# Equus caballus ANXA2 (Annexin)

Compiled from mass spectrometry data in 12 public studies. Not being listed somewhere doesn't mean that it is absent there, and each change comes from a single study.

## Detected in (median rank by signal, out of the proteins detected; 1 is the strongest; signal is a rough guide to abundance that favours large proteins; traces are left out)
• superficial digital flexor tendon  no. 15 of 4600 (1 study)
• common digital extensor tendon  no. 20 of 3800 (1 study)
• deep digital flexor tendon  no. 21 of 3900 (1 study)
• myofibroblasts  no. 26 of 3200 (1 study)
• endometrium  no. 31 of 2000 (1 study)
• dental pulp  no. 24 of 880 (1 study)
• articular cartilage  no. 50 of 3000 (1 study)
• right ventricle  no. 77 of 4600 (1 study)
• right atrium  no. 100 of 3900 (2 studies, 58 to 150)
• yolk sac fluid  no. 45 of 660 (1 study)
• seminal plasma  no. 54 of 550 (1 study)
• left ventricle  no. 150 of 3600 (2 studies, 91 to 210)
• left atrium  no. 140 of 3100 (3 studies, 74 to 150)
• synovial fluid  no. 210 of 670 (1 study)

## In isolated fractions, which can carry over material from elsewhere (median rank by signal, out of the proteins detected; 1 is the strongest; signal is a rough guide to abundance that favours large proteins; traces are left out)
• superficial digital flexor tendon, interfascicular matrix  no. 13 of 370 (1 study)
• superficial digital flexor tendon, fascicles  no. 15 of 230 (1 study)
• endometrial mesenchymal stem cells, culture medium  no. 38 of 230 (1 study)
• co-culture, culture medium  no. 81 of 600 (1 study)
• myofibroblasts, culture medium  no. 120 of 610 (1 study)